**LOC106589883 Vinculin in Salmo salar**

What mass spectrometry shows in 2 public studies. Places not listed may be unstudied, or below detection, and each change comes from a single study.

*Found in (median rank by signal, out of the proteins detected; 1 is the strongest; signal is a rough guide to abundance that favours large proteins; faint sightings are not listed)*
  pituitary gland  rank 580 of 9400 (1 study)
  telencephalon  rank 950 of 9700 (1 study)
  skin mucus  rank 300 of 860 (1 study)
  cerebellum  rank 1200 of 9300 (1 study)
  medulla oblongata  rank 1300 of 9100 (1 study)
  optic tectum  rank 1400 of 9400 (1 study)